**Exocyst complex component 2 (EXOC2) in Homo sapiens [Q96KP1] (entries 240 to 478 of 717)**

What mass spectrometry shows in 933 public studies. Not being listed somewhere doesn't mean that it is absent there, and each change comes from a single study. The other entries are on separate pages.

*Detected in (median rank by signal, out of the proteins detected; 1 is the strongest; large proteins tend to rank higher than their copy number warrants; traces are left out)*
temporal artery | #1800 of 4200 (1 study)
iris | #1500 of 2800 (1 study)
bladder cancer cell lines | #2000 of 4900 (1 study)
Tig120 fibroblasts | #1700 of 3500 (1 study)
AsPC-1 cells | #2100 of 5300 (2 studies, 1800 to 2300)
brain microvascular endothelial cells | #2000 of 4900 (5 studies, 1800 to 2300)
dentate gyrus | #2000 of 4900 (1 study)
OKF6/TERT1 cells | #1800 of 4100 (1 study)
UPMM2 cells | #1600 of 3000 (1 study)
blood | #1700 of 3400 (1 study)
HEK293T cells (Homo sapiens with Severe acute respiratory syndrome coronavirus 2) | #2100 of 5200 (1 study)
KM12 cells | #2100 of 5500 (2 studies, 2000 to 2200)
macrophages | #1700 of 3600 (2 studies, 1500 to 2000)
pancreatic cancer cells | #2400 of 7000 (2 studies, 2400 to 2500)
MCF7-TR cells | #1600 of 3100 (1 study)
epidermis | #1400 of 2400 (2 studies, 1400 to 1500)
Flp-In 293 cells | #2500 of 7700 (1 study)
adrenal gland | #2300 of 6300 (3 studies, 1300 to 2800)
induced pluripotent stem cells | #2500 of 7700 (14 studies, middle half 2300 to 3000)
myotubes | #2000 of 4800 (1 study)
PNT1A cells | #2100 of 5300 (1 study)
microglia | #2500 of 7200 (1 study)
UT-7 cells | #2200 of 5900 (1 study)
embryonic stem cells | #2600 of 8100 (4 studies, 1400 to 2800)
skeletal muscle myotubes | #1700 of 3400 (2 studies, 1400 to 2000)
left atrium | #2100 of 5300 (1 study)
glioblastoma tumor | #1600 of 3100 (1 study)
sputum | #1500 of 2600 (1 study)
SKOV3-IP1 cells | #2300 of 6300 (1 study)
ML-2 cells | #2200 of 5800 (1 study)
BJ-5ta cells | #2400 of 6400 (1 study)
SW480 cells | #2500 of 7400 (6 studies, 2100 to 3300)
BT-20 cells | #2300 of 6000 (2 studies, 2100 to 2500)
MOLM-13 cells | #2600 of 7600 (2 studies, 2300 to 2800)
anterior lens capsule | #2200 of 5500 (1 study)
HT-29 cells | #2700 of 8300 (4 studies, 2300 to 4500)
PC-3 cells | #2400 of 6400 (9 studies, middle half 2100 to 2700)
enteroids | #2400 of 6300 (1 study)
MCF-7 cells | #2200 of 5600 (24 studies, middle half 1600 to 2600)
OV81.2 cells | #2500 of 7200 (1 study)
temporal lobe | #1800 of 3800 (1 study)
pluripotent stem cell-derived neurons | #1900 of 4100 (1 study)
pancreatic duct-like organoids | #2100 of 5200 (2 studies, 1800 to 2500)
VM-Cub-1 cells | #1500 of 2400 (1 study)
Merkel cell carcinoma xenograft tumor (Homo sapiens with Mus musculus) | #3100 of 11000 (1 study)
lymphoma cell lines | #2900 of 9100 (1 study)
pancreatic stroma | #2200 of 5300 (1 study)
PLB-985 cells | #2300 of 5900 (1 study)
hTERT RPE-1 cells | #2500 of 7100 (3 studies, 1300 to 2900)
substantia nigra | #2100 of 5000 (2 studies, 1500 to 2700)
bone marrow mesenchymal stromal cells | #2100 of 4800 (2 studies, 1800 to 2400)
cardiac microtissue | #1700 of 3300 (1 study)
glioma stem cells | #2500 of 7000 (3 studies, 1900 to 3600)
pancreas | #2400 of 6200 (3 studies, 2300 to 2400)
UPMD2 cells | #1700 of 3200 (1 study)
LNCaP AI cells | #2500 of 6700 (1 study)
cerebral organoids | #2400 of 6100 (6 studies, 1500 to 3300)
Ramos cells | #2500 of 6700 (2 studies, 2400 to 2600)
HaCaT cells | #2800 of 8400 (3 studies, 2500 to 3000)
WM239A cells | #2600 of 7200 (1 study)
colon goblet cells | #2500 of 6800 (1 study)
epidermis of skin equivalent | #1800 of 3700 (1 study)
iPSC-derived myoblasts | #2300 of 5700 (1 study)
epithelial cells | #1600 of 2900 (1 study)
Calu-3 cells (Homo sapiens with Severe acute respiratory syndrome coronavirus 2) | #2600 of 7400 (4 studies, 1600 to 3500)
U937 cells | #2400 of 6100 (4 studies, 1500 to 3200)
Jurkat cells | #2500 of 6500 (13 studies, middle half 2000 to 2900)
differentiated neurons | #1700 of 3200 (1 study)
SKM-1 cells | #2400 of 6000 (1 study)
HPNE cells | #2200 of 4900 (1 study)
293T cells | #2700 of 7600 (1 study)
MV4-11 cells | #2600 of 7000 (4 studies, 2200 to 3300)
thyroid gland | #2000 of 4100 (2 studies, 1500 to 2500)
sperm | #2200 of 5000 (4 studies, 890 to 3100)
293T cells (Homo sapiens with Severe acute respiratory syndrome coronavirus 2) | #2700 of 7600 (1 study)
dental pulp stem cells | #2000 of 4400 (1 study)
iPSC-derived neurons | #2500 of 6800 (6 studies, 1700 to 3000)
PSN1 cells | #2900 of 8900 (1 study)
DLD-1 cells | #2700 of 7800 (4 studies, 1900 to 3900)
visceral adipose tissue | #1500 of 2400 (2 studies, 1400 to 1600)
limbal epithelial stem cells | #2000 of 4100 (1 study)
KBM-7 cells | #2700 of 7500 (1 study)
cardiac organoids | #2200 of 5200 (2 studies, 2200 to 2300)
SW1990 cells | #2600 of 7000 (1 study)
exocrine pancreas parenchyma | #1500 of 2500 (1 study)
breast tumor | #2100 of 4600 (5 studies, 70 to 2700)
iPSC-derived cardioids | #2100 of 4600 (1 study)
meibomian gland carcinoma cells | #1900 of 3800 (1 study)
MIA PaCa-2 cells | #2500 of 6500 (6 studies, 1300 to 3300)
SD-1 cells | #2400 of 5700 (1 study)
ovarian tumor | #2700 of 7300 (3 studies, 2100 to 3700)
diffuse intrinsic pontine glioma cells | #1800 of 3300 (1 study)
OCI-AML5 cells | #2400 of 5900 (1 study)
neuroepithelial stem cells | #1800 of 3200 (1 study)
articular chondrocytes | #2700 of 7200 (1 study)
HEL92.1.7 cells | #2400 of 5800 (1 study)
SW620 cells | #2600 of 6800 (3 studies, 2300 to 3700)
colorectal adenoma | #2500 of 6300 (2 studies, 2000 to 3000)
SET-2 cells | #2400 of 5900 (1 study)
PL-21 cells | #2400 of 5700 (1 study)
RT-112 cells | #1600 of 2600 (1 study)
myocardium | #2500 of 6000 (1 study)
LX-2 cells | #2700 of 7300 (2 studies, 2000 to 3400)
OCI-AML2 cells | #2500 of 6100 (1 study)
skull bone marrow | #2100 of 4300 (1 study)
U251 cells | #2600 of 6600 (2 studies, 1700 to 3500)
trophoblast stem cells | #2300 of 5200 (2 studies, 1600 to 3000)
HT-1080 cells | #2600 of 6600 (4 studies, 2300 to 2900)
KGN cells | #2200 of 4600 (2 studies, 1800 to 2500)
induced hepatocytes | #2400 of 5900 (1 study)
A375 cells | #2500 of 6000 (11 studies, middle half 2400 to 2900)
skin fibroblasts | #2000 of 4100 (9 studies, middle half 1900 to 2500)
kidney tubules | #2300 of 5000 (1 study)
Kasumi-1 cells | #2200 of 4500 (3 studies, 2000 to 2600)
Capan-2 cells | #2300 of 4900 (1 study)
H4 cells | #2300 of 5100 (1 study)
DU145 cells | #2500 of 6000 (1 study)
bronchial epithelial cells | #2400 of 5500 (1 study)
brainstem | #2100 of 4000 (1 study)
occipital cortex | #2000 of 3800 (1 study)
BJ fibroblasts | #1600 of 2500 (1 study)
myoblasts | #1900 of 3400 (1 study)
neutrophils | #1800 of 3100 (4 studies, 1300 to 2100)
lung tumor | #2400 of 5700 (4 studies, 2000 to 3800)
OECM-1 cells | #2700 of 6700 (1 study)
iPSC-derived astrocytes | #2700 of 6800 (4 studies, 2100 to 2900)
U2OS cells | #2700 of 7000 (10 studies, middle half 2500 to 3000)
pancreatic stellate cells | #2100 of 4200 (1 study)
myoblasts (Homo sapiens with Zika virus) | #1900 of 3300 (1 study)
pheochromocytoma cells | #2000 of 3600 (1 study)
lung adenocarcinoma cells | #2800 of 7100 (2 studies, 2400 to 3100)
pancreatic islets | #2300 of 4700 (3 studies, 1900 to 2400)
right atrium | #2400 of 5200 (2 studies)
UM-UC-3 cells | #2400 of 5200 (1 study)
H1299 cells | #2800 of 7300 (3 studies, 1600 to 3400)
pelvis | #2400 of 5400 (1 study)
hTERT-BJ-5ta fibroblasts | #1600 of 2300 (1 study)
cartilage chondrocytes | #1800 of 3100 (1 study)
bone marrow plasma cells | #2600 of 5900 (1 study)
Huh7 cells (Homo sapiens with Severe acute respiratory syndrome coronavirus 2) | #2900 of 7600 (1 study)
Huh7 cells (Homo sapiens with SARS coronavirus) | #2700 of 6500 (1 study)
pancreatic neuroendocrine neoplasm | #2800 of 7000 (1 study)
HEK293T cells | #2500 of 5700 (36 studies, middle half 2000 to 2900)
AML blasts | #2500 of 5800 (2 studies, 2100 to 3000)
MKL-1 cells (Homo sapiens with Merkel cell polyomavirus) | #2100 of 3900 (1 study)
iPSC-derived cortical neurons | #2500 of 5500 (2 studies, 1300 to 3600)
monocyte-derived macrophages | #2500 of 5700 (4 studies, 2000 to 3100)
DAOY cells | #2600 of 5900 (2 studies, 2000 to 3200)
paraganglioma | #2000 of 3500 (1 study)
chronic lymphocytic leukemia cells | #2100 of 3800 (3 studies, 1700 to 2500)
mobilized peripheral blood CD34+ cells | #3100 of 8300 (1 study)
myospheres | #1700 of 2500 (1 study)
HPAF-II cells | #2400 of 4900 (1 study)
stem cell-derived cerebral organoids | #2500 of 5600 (1 study)
A549 cells (Homo sapiens with Influenza B virus) | #2500 of 5300 (1 study)
SK-HEP-1 cells | #2000 of 3600 (1 study)
RERF-LC-KJ cells | #1900 of 3300 (1 study)
iPSC-derived macrophages | #2300 of 4500 (4 studies, 1800 to 2500)
bronchial epithelial cells (Homo sapiens with Severe acute respiratory syndrome-related coronavirus) | #2500 of 5400 (1 study)
bronchial epithelial cells (Homo sapiens with Severe acute respiratory syndrome coronavirus 2) | #2500 of 5400 (1 study)
SU.86.86 cells | #3000 of 7900 (1 study)
Hs 578T cells | #2600 of 5600 (2 studies, 2200 to 2900)
iPS cells | #2300 of 4300 (3 studies, 1900 to 3200)
keratinocytes | #2200 of 4200 (4 studies, 1800 to 2800)
gastric cancer cell lines | #3000 of 7500 (1 study)
OVCAR-3 cells | #3200 of 8700 (2 studies, 2700 to 3700)
LNCaP cells | #2700 of 6300 (5 studies, 2200 to 4100)
liver metastasis | #2900 of 7000 (1 study)
gingival crevicular fluid (Homo sapiens with microbial community) | #1700 of 2500 (1 study)
SIG-M5 cells | #2600 of 5800 (1 study)
HAP1 cells | #2900 of 7100 (10 studies, middle half 2700 to 3200)
22Rv1 cells | #2700 of 6000 (4 studies, 2100 to 3200)
NCI-H1975 cells | #2600 of 5500 (2 studies, 2000 to 3100)
MEG-01 cells | #3000 of 7300 (2 studies, 2900 to 3000)
placental villi | #2000 of 3200 (1 study)
internal thoracic artery endothelial cells | #1900 of 3000 (1 study)
placental villi (Homo sapiens with Zika virus) | #2000 of 3200 (1 study)
left ventricle | #2600 of 5600 (4 studies, 2600 to 3000)
MOLT-4 cells | #2600 of 5600 (2 studies, 2000 to 3200)
astrocytes | #2400 of 4800 (2 studies, 2300 to 2500)
naive T cells | #2600 of 5400 (1 study)
colon mucosa | #2400 of 4600 (2 studies, 1800 to 2900)
telencephalic organoids | #2700 of 5900 (1 study)
RS4;11 cells | #2700 of 5800 (1 study)
astrocytes (Homo sapiens with Severe acute respiratory syndrome coronavirus 2) | #2600 of 5600 (1 study)
leukemic stem/progenitor cells | #3100 of 7800 (1 study)
interventricular septum | #2600 of 5400 (1 study)
DKFZ-BT66 cells | #2700 of 5700 (1 study)
meninges | #2000 of 3100 (1 study)
RPTEC/TERT1 cells | #2200 of 4000 (1 study)
Ewing sarcoma cells | #3000 of 7300 (1 study)
OPM-2 cells | #3200 of 8100 (1 study)
memory T cells | #2600 of 5500 (1 study)
ACH-3P cells | #1800 of 2600 (1 study)
stem cell-derived cardiomyocyte aggregates | #2200 of 4000 (1 study)
A1847 cells | #2400 of 4400 (1 study)
coronary artery endothelial cells | #2200 of 3900 (2 studies, 2000 to 2500)
cancer cell lines | #3000 of 6900 (2 studies, 1800 to 4100)
NCI-H292 cells | #2800 of 6000 (1 study)
colorectal tumor | #3200 of 8000 (2 studies, 2900 to 3500)
kidney cortex | #2800 of 6200 (1 study)
HEK293 cells | #3000 of 7000 (34 studies, middle half 2300 to 3300)
frontal lobe | #1900 of 2900 (1 study)
LS1034 cells | #3200 of 7900 (1 study)
EA.hy926 cells | #3200 of 7900 (2 studies)
brain organoids (Homo sapiens with Oropouche virus) | #2600 of 5200 (1 study)
C-28/I2 cells | #2200 of 3800 (1 study)
Huh1 cells | #2700 of 5900 (2 studies, 2100 to 3400)
skull | #2300 of 4200 (2 studies, 1900 to 2700)
2-cell embryo | #2800 of 6100 (1 study)
granulosa cells | #2600 of 5200 (2 studies, 2400 to 2700)
cerebellum | #2200 of 3800 (3 studies, 2000 to 2600)
BE(2)-C cells | #3100 of 7400 (1 study)
OE19 cells | #2100 of 3200 (1 study)
SK-N-BE(2) cells | #2900 of 6600 (2 studies, 2600 to 3200)
brown adipocytes | #2000 of 3100 (1 study)
Caco-2 cells (Homo sapiens with Severe acute respiratory syndrome coronavirus 2) | #2600 of 5200 (3 studies, 1800 to 2900)
neural progenitor cells | #3100 of 7300 (3 studies, 2800 to 3300)
Flp-In T-REx 293 cells | #3300 of 8300 (1 study)
dorsolateral prefrontal cortex | #1900 of 2800 (1 study)
vertebra | #2700 of 5700 (1 study)
NCI-H2030 cells | #2700 of 5600 (2 studies, 2600 to 2800)
low-density neutrophils | #2100 of 3200 (1 study)
olfactory bulb | #2100 of 3300 (1 study)
LPS141 cells | #3000 of 6600 (1 study)
spleen | #2100 of 3200 (1 study)
A549 cells (Homo sapiens with Influenza A virus) | #3100 of 7100 (4 studies, 2800 to 3600)
RKO cells | #2900 of 6500 (6 studies, 1800 to 4300)
JeKo-1 cells | #2700 of 5500 (1 study)
NCI-H838 cells | #2100 of 3100 (1 study)
BT-474 cells | #2800 of 5800 (4 studies, 1200 to 2900)
HCC1937 cells | #2300 of 4100 (1 study)
astrocytes (Homo sapiens with Human immunodeficiency virus 1 with Severe acute respiratory syndrome coronavirus 2) | #2700 of 5600 (1 study)
LM3 cells | #2700 of 5300 (1 study)
MCF10A cells | #3100 of 7200 (5 studies, 1400 to 3600)
N/TERT keratinocytes | #2500 of 4700 (1 study)
THP-1 cells | #2900 of 6100 (9 studies, middle half 2500 to 3000)
stratum corneum | #2200 of 3500 (1 study)
T-REx-293 cells | #3100 of 7100 (2 studies, 2700 to 3500)